== TGGT1_300310 26S proteasome regulatory subunit, S6a family AAA ATpase in Toxoplasma gondii [S7UGY0] ==

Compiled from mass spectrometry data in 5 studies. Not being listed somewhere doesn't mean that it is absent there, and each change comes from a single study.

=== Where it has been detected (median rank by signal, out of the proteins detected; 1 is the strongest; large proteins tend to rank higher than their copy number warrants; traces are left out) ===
• tachyzoites [#480 of 4400 (3 studies, 57 to 600)]
• cultured cells [#470 of 2600 (1 study)]

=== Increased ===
• cultured human cells; Toxoplasma gondii infection vs uninfected: quantified only in infected (n=6)